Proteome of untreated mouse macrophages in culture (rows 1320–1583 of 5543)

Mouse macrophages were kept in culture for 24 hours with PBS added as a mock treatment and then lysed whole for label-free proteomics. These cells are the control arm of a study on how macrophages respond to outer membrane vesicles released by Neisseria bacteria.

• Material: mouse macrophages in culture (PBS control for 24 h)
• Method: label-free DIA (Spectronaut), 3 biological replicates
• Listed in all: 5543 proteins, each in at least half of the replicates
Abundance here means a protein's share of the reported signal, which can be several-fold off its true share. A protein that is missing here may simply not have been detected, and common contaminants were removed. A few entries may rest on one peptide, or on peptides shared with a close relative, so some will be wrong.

• Uqcrb Cytochrome b-c1 complex subunit 7  110 ppm
• Slc25a1 Tricarboxylate transport protein, mitochondrial  110 ppm
• Safb Scaffold attachment factor B1  110 ppm
• Ptk2b Protein-tyrosine kinase 2-beta  110 ppm
• Ndufa10 NADH dehydrogenase [ubiquinone] 1 alpha subcomplex subunit 10, mitochondrial  110 ppm
• Lasp1 LIM and SH3 domain protein 1  110 ppm
• Ubxn1 UBX domain-containing protein 1  110 ppm
• Ppp2ca Serine/threonine-protein phosphatase 2A catalytic subunit alpha isoform  110 ppm
• Gfm1 Elongation factor G, mitochondrial  110 ppm
• Rnf14 E3 ubiquitin-protein ligase RNF14  110 ppm
• Ahcyl2 Putative adenosylhomocysteinase 3  110 ppm
• Dhcr24 Delta(24)-sterol reductase  110 ppm
• Ik Protein Red  110 ppm
• Atp5mj ATP synthase F(0) complex subunit j, mitochondrial  110 ppm
• Cpne1 Copine-1  110 ppm
• Hibadh 3-hydroxyisobutyrate dehydrogenase, mitochondrial  110 ppm
• Cyb5r1 NADH-cytochrome b5 reductase 1  110 ppm
• Tars1 Threonine--tRNA ligase 1, cytoplasmic  110 ppm
• Q3TQI7 Splicing factor C9orf78 homolog  110 ppm
• Tmem104 Transmembrane protein 104  110 ppm
• Strap Serine-threonine kinase receptor-associated protein  110 ppm
• Ccar2 Cell cycle and apoptosis regulator protein 2  110 ppm
• Snrpa U1 small nuclear ribonucleoprotein A  110 ppm
• Dpp3 Dipeptidyl peptidase 3  110 ppm
• Mgst3 Glutathione S-transferase 3, mitochondrial  100 ppm
• Slc2a1 Solute carrier family 2, facilitated glucose transporter member 1  100 ppm
• Glod4 Glyoxalase domain-containing protein 4  100 ppm
• Ppig Peptidyl-prolyl cis-trans isomerase G  100 ppm
• Acp2 Lysosomal acid phosphatase  100 ppm
• Tomm70 Mitochondrial import receptor subunit TOM70  100 ppm
• Naga Alpha-N-acetylgalactosaminidase  100 ppm
• Fam177a1 Protein FAM177A1  100 ppm
• Nup155 Nuclear pore complex protein Nup155  100 ppm
• Gars1 Glycine--tRNA ligase  100 ppm
• Usp9x Ubiquitin carboxyl-terminal hydrolase 9X  100 ppm
• Hip1 Huntingtin-interacting protein 1  100 ppm
• Cars1 Cysteine--tRNA ligase, cytoplasmic  100 ppm
• Xrn2 5'-3' exoribonuclease 2  100 ppm
• Pmm2 Phosphomannomutase 2  100 ppm
• Grk2 Beta-adrenergic receptor kinase 1  100 ppm
• Serping1 Plasma protease C1 inhibitor  100 ppm
• Cmas N-acylneuraminate cytidylyltransferase  100 ppm
• Napsa Napsin-A  100 ppm
• Faf2 FAS-associated factor 2  100 ppm
• Sae1 SUMO-activating enzyme subunit 1  100 ppm
• Npc1l1 NPC1-like intracellular cholesterol transporter 1  100 ppm
• Gid8 Glucose-induced degradation protein 8 homolog  100 ppm
• Snx9 Sorting nexin-9  100 ppm
• Lsm8 U6 snRNA-associated Sm-like protein LSm8  100 ppm
• Sar1b Small COPII coat GTPase SAR1B  100 ppm
• Xpnpep1 Xaa-Pro aminopeptidase 1  100 ppm
• Eif5b Eukaryotic translation initiation factor 5B  100 ppm
• Gapvd1 GTPase-activating protein and VPS9 domain-containing protein 1  100 ppm
• Fkbp3 Peptidyl-prolyl cis-trans isomerase FKBP3  100 ppm
• Emc7 Endoplasmic reticulum membrane protein complex subunit 7  100 ppm
• Ipo7 Importin-7  100 ppm
• Lypla2 Acyl-protein thioesterase 2  100 ppm
• Lta4h Leukotriene A-4 hydrolase  100 ppm
• Wdr18 WD repeat-containing protein 18  100 ppm
• Acad9 Complex I assembly factor ACAD9, mitochondrial  100 ppm
• Pfkl ATP-dependent 6-phosphofructokinase, liver type  100 ppm
• Atg3 Ubiquitin-like-conjugating enzyme ATG3  100 ppm
• Spg21 Maspardin  100 ppm
• Glo1 Lactoylglutathione lyase  100 ppm
• Swap70 Switch-associated protein 70  100 ppm
• Acsl1 Long-chain-fatty-acid--CoA ligase 1  100 ppm
• Atl3 Atlastin-3  100 ppm
• Mlec Malectin  100 ppm
• Ruvbl1 RuvB-like 1  100 ppm
• Lpcat3 Lysophospholipid acyltransferase 5  100 ppm
• Capn1 Calpain-1 catalytic subunit  100 ppm
• Ddx46 Probable ATP-dependent RNA helicase DDX46  100 ppm
• Lgals9 Galectin-9  100 ppm
• Asns Asparagine synthetase [glutamine-hydrolyzing]  99 ppm
• Rala Ras-related protein Ral-A  99 ppm
• Suclg2 Succinate--CoA ligase [GDP-forming] subunit beta, mitochondrial  99 ppm
• Vps13c Intermembrane lipid transfer protein VPS13C  99 ppm
• Mtarc2 Mitochondrial amidoxime reducing component 2  99 ppm
• Tmed4 Transmembrane emp24 domain-containing protein 4  98 ppm
• Fam107b Protein FAM107B  98 ppm
• Mug1 Murinoglobulin-1  98 ppm
• Gda Guanine deaminase  98 ppm
• Uba2 SUMO-activating enzyme subunit 2  98 ppm
• Tnpo1 Transportin-1  97 ppm
• Acat2 Acetyl-CoA acetyltransferase, cytosolic  97 ppm
• Rrs1 Ribosome biogenesis regulatory protein homolog  97 ppm
• Lamtor4 Ragulator complex protein LAMTOR4  97 ppm
• Akr1b8 Aldose reductase-related protein 2  97 ppm
• Hnrnpa0 Heterogeneous nuclear ribonucleoprotein A0  97 ppm
• Pin1 Peptidyl-prolyl cis-trans isomerase NIMA-interacting 1  96 ppm
• Hgsnat Heparan-alpha-glucosaminide N-acetyltransferase  96 ppm
• Qdpr Dihydropteridine reductase  96 ppm
• Cnpy3 Protein canopy homolog 3  96 ppm
• Aga N(4)-(beta-N-acetylglucosaminyl)-L-asparaginase  96 ppm
• Aldh16a1 Aldehyde dehydrogenase family 16 member A1  96 ppm
• Ubxn4 UBX domain-containing protein 4  96 ppm
• Cmtm6 CKLF-like MARVEL transmembrane domain-containing protein 6  96 ppm
• Cbx1 Chromobox protein homolog 1  96 ppm
• Ppa1 Inorganic pyrophosphatase  96 ppm
• Abr Active breakpoint cluster region-related protein  96 ppm
• Vcl Vinculin  96 ppm
• Iars2 Isoleucine--tRNA ligase, mitochondrial  96 ppm
• Uchl1 Ubiquitin carboxyl-terminal hydrolase isozyme L1  95 ppm
• Prpf31 U4/U6 small nuclear ribonucleoprotein Prp31  95 ppm
• Fam162a Protein FAM162A  95 ppm
• Galc Galactocerebrosidase  95 ppm
• Ndufs2 NADH dehydrogenase [ubiquinone] iron-sulfur protein 2, mitochondrial  95 ppm
• Htt Huntingtin  95 ppm
• Acbd3 Golgi resident protein GCP60  95 ppm
• Erbin Erbin  94 ppm
• Far1 Fatty acyl-CoA reductase 1  94 ppm
• Ankfy1 Rabankyrin-5  94 ppm
• Rasa3 Ras GTPase-activating protein 3  94 ppm
• Rpl36a Large ribosomal subunit protein eL42  94 ppm
• Ctnnd1 Catenin delta-1  94 ppm
• Mttp Microsomal triglyceride transfer protein large subunit  93 ppm
• Msmo1 Methylsterol monooxygenase 1  93 ppm
• Aimp1 Aminoacyl tRNA synthase complex-interacting multifunctional protein 1  93 ppm
• Niban1 Protein Niban 1  93 ppm
• Galnt2 Polypeptide N-acetylgalactosaminyltransferase 2  93 ppm
• Aifm1 Apoptosis-inducing factor 1, mitochondrial  93 ppm
• Cybc1 Cytochrome b-245 chaperone 1  93 ppm
• Emc4 ER membrane protein complex subunit 4  93 ppm
• Suclg1 Succinate--CoA ligase [ADP/GDP-forming] subunit alpha, mitochondrial  93 ppm
• Dock8 Dedicator of cytokinesis protein 8  93 ppm
• Washc4 WASH complex subunit 4  93 ppm
• Abcf1 ATP-binding cassette sub-family F member 1  93 ppm
• Cln5 Bis(monoacylglycero)phosphate synthase CLN5  93 ppm
• Bola2 BolA-like protein 2  92 ppm
• Crybg3 Beta/gamma crystallin domain-containing protein 3  92 ppm
• Larp1 La-related protein 1  92 ppm
• Map2k3 Dual specificity mitogen-activated protein kinase kinase 3  92 ppm
• Tmem14c Transmembrane protein 14C  92 ppm
• Gpd2 Glycerol-3-phosphate dehydrogenase, mitochondrial  92 ppm
• Prps1 Ribose-phosphate pyrophosphokinase 1  92 ppm
• Sh3bp1 SH3 domain-binding protein 1  92 ppm
• Psmd12 26S proteasome non-ATPase regulatory subunit 12  92 ppm
• Tns3 Tensin-3  92 ppm
• Nsdhl Sterol-4-alpha-carboxylate 3-dehydrogenase, decarboxylating  92 ppm
• Emc8 ER membrane protein complex subunit 8  92 ppm
• Ndufs7 NADH dehydrogenase [ubiquinone] iron-sulfur protein 7, mitochondrial  91 ppm
• Pnkp Bifunctional polynucleotide phosphatase/kinase  91 ppm
• Sf3b6 Splicing factor 3B subunit 6  91 ppm
• Hdac2 Histone deacetylase 2  91 ppm
• Akr1b7 Aldo-keto reductase family 1 member B7  91 ppm
• Ibtk Inhibitor of Bruton tyrosine kinase  91 ppm
• Add1 Alpha-adducin  91 ppm
• Sumo3 Small ubiquitin-related modifier 3  91 ppm
• Ak3 GTP:AMP phosphotransferase AK3, mitochondrial  91 ppm
• Fam98b Protein FAM98B  91 ppm
• Vamp3 Vesicle-associated membrane protein 3  91 ppm
• Crocc Rootletin  91 ppm
• Smu1 WD40 repeat-containing protein SMU1  90 ppm
• Vps33a Vacuolar protein sorting-associated protein 33A  90 ppm
• Aif1 Allograft inflammatory factor 1  90 ppm
• Rcn2 Reticulocalbin-2  90 ppm
• Ppt2 Lysosomal thioesterase PPT2  90 ppm
• Sirt2 NAD-dependent protein deacetylase sirtuin-2  90 ppm
• Coro1b Coronin-1B  90 ppm
• Atxn2l Ataxin-2-like protein  90 ppm
• Sec63 Translocation protein SEC63 homolog  90 ppm
• Crkl Crk-like protein  90 ppm
• Chp1 Calcineurin B homologous protein 1  90 ppm
• Trmt112 Multifunctional methyltransferase subunit TRM112-like protein  90 ppm
• Fabp4 Fatty acid-binding protein, adipocyte  90 ppm
• Purb Transcriptional regulator protein Pur-beta  90 ppm
• Chd4 Chromodomain-helicase-DNA-binding protein 4  90 ppm
• Ddx42 ATP-dependent RNA helicase DDX42  89 ppm
• S100a13 Protein S100-A13  89 ppm
• Ogt UDP-N-acetylglucosamine--peptide N-acetylglucosaminyltransferase 110 kDa subunit  89 ppm
• Xxylt1 Xyloside xylosyltransferase 1  89 ppm
• Acot13 Acyl-coenzyme A thioesterase 13  89 ppm
• Cr1l Complement component receptor 1-like protein  89 ppm
• Camk2d Calcium/calmodulin-dependent protein kinase type II subunit delta  89 ppm
• Itgal Integrin alpha-L  89 ppm
• Cltb Clathrin light chain B  89 ppm
• Psat1 Phosphoserine aminotransferase  89 ppm
• Cdipt CDP-diacylglycerol--inositol 3-phosphatidyltransferase  89 ppm
• Xdh Xanthine dehydrogenase/oxidase  89 ppm
• Sec11c Signal peptidase complex catalytic subunit SEC11C  89 ppm
• Ipo4 Importin-4  89 ppm
• Plpbp Pyridoxal phosphate homeostasis protein  88 ppm
• Rer1 Protein RER1  88 ppm
• Ncf1 Neutrophil cytosol factor 1  88 ppm
• Smc2 Structural maintenance of chromosomes protein 2  88 ppm
• Degs1 Sphingolipid delta(4)-desaturase DES1  88 ppm
• Edc4 Enhancer of mRNA-decapping protein 4  88 ppm
• Acadvl Very long-chain specific acyl-CoA dehydrogenase, mitochondrial  88 ppm
• Ptbp3 Polypyrimidine tract-binding protein 3  88 ppm
• Sqstm1 Sequestosome-1  88 ppm
• Pi4k2a Phosphatidylinositol 4-kinase type 2-alpha  88 ppm
• Nln Neurolysin, mitochondrial  88 ppm
• Tomm34 Mitochondrial import receptor subunit TOM34  88 ppm
• Mfge8 Lactadherin  88 ppm
• B2m Beta-2-microglobulin  88 ppm
• Ccar1 Cell division cycle and apoptosis regulator protein 1  87 ppm
• Hsph1 Heat shock protein 105 kDa  87 ppm
• Srp14 Signal recognition particle 14 kDa protein  87 ppm
• Rps27 Small ribosomal subunit protein eS27  87 ppm
• Prcp Lysosomal Pro-X carboxypeptidase  87 ppm
• Actr1b Beta-centractin  87 ppm
• Trip4 Activating signal cointegrator 1  87 ppm
• Snx4 Sorting nexin-4  87 ppm
• Rdh11 Retinol dehydrogenase 11  87 ppm
• Twf2 Twinfilin-2  87 ppm
• Dazap1 DAZ-associated protein 1  86 ppm
• Cdc5l Cell division cycle 5-like protein  86 ppm
• Derl1 Derlin-1  86 ppm
• Mien1 Migration and invasion enhancer 1  86 ppm
• Pccb Propionyl-CoA carboxylase beta chain, mitochondrial  86 ppm
• Zfpl1 Zinc finger protein-like 1  86 ppm
• Casp3 Caspase-3  85 ppm
• Ndufa8 NADH dehydrogenase [ubiquinone] 1 alpha subcomplex subunit 8  85 ppm
• Sptlc1 Serine palmitoyltransferase 1  85 ppm
• Nat10 RNA cytidine acetyltransferase  85 ppm
• Bub3 Mitotic checkpoint protein BUB3  85 ppm
• Decr1 2,4-dienoyl-CoA reductase [(3E)-enoyl-CoA-producing], mitochondrial  85 ppm
• Rsl1d1 Ribosomal L1 domain-containing protein 1  85 ppm
• Klc1 Kinesin light chain 1  85 ppm
• Naa15 N-alpha-acetyltransferase 15, NatA auxiliary subunit  85 ppm
• Gaa Lysosomal alpha-glucosidase  85 ppm
• Dglucy D-glutamate cyclase, mitochondrial  85 ppm
• Sumo1 Small ubiquitin-related modifier 1  85 ppm
• Adprh ADP-ribosylhydrolase ARH1  85 ppm
• Dhrs7 Dehydrogenase/reductase SDR family member 7  85 ppm
• Aip AH receptor-interacting protein  84 ppm
• Nisch Nischarin  84 ppm
• Prpf38b Pre-mRNA-splicing factor 38B  84 ppm
• Rpa1 Replication protein A 70 kDa DNA-binding subunit  84 ppm
• U2surp U2 snRNP-associated SURP motif-containing protein  84 ppm
• Raver1 Ribonucleoprotein PTB-binding 1  84 ppm
• Ppp3ca Protein phosphatase 3 catalytic subunit alpha  84 ppm
• Rfc4 Replication factor C subunit 4  84 ppm
• Lsm4 U6 snRNA-associated Sm-like protein LSm4  84 ppm
• Dctn3 Dynactin subunit 3  84 ppm
• Ilf2 Interleukin enhancer-binding factor 2  84 ppm
• Sart3 Spliceosome associated factor 3, U4/U6 recycling protein  84 ppm
• Ubr4 E3 ubiquitin-protein ligase UBR4  84 ppm
• Pik3ap1 Phosphoinositide 3-kinase adapter protein 1  84 ppm
• Nrp1 Neuropilin-1  84 ppm
• Pcyt1a Choline-phosphate cytidylyltransferase A  84 ppm
• Cherp Calcium homeostasis endoplasmic reticulum protein  84 ppm
• Abcf2 ATP-binding cassette sub-family F member 2  83 ppm
• Rpl37a Large ribosomal subunit protein eL43  83 ppm
• Stim1 Stromal interaction molecule 1  83 ppm
• Stxbp3 Syntaxin-binding protein 3  83 ppm
• Isoc2a Isochorismatase domain-containing protein 2A  83 ppm
• Stk10 Serine/threonine-protein kinase 10  83 ppm
• Wasl Actin nucleation-promoting factor WASL  83 ppm
• Oas1a 2'-5'-oligoadenylate synthase 1A  83 ppm
• Irf2bp2 Interferon regulatory factor 2-binding protein 2  82 ppm
• Plgrkt Plasminogen receptor (KT)  82 ppm
• Elovl5 Very long chain fatty acid elongase 5  82 ppm
• Taok3 Serine/threonine-protein kinase TAO3  82 ppm
• Irgm1 Immunity-related GTPase family M protein 1  82 ppm
• Nploc4 Nuclear protein localization protein 4 homolog  82 ppm
• Csde1 Cold shock domain-containing protein E1  82 ppm
• Ermp1 Endoplasmic reticulum metallopeptidase 1  82 ppm
• Rprd1b Regulation of nuclear pre-mRNA domain-containing protein 1B  82 ppm
• Ppm1g Protein phosphatase 1G  82 ppm
• Eps15 Epidermal growth factor receptor substrate 15  82 ppm
• Hs1bp3 HCLS1-binding protein 3  82 ppm
• Tomm22 Mitochondrial import receptor subunit TOM22 homolog  82 ppm
• Alg5 Dolichyl-phosphate beta-glucosyltransferase  81 ppm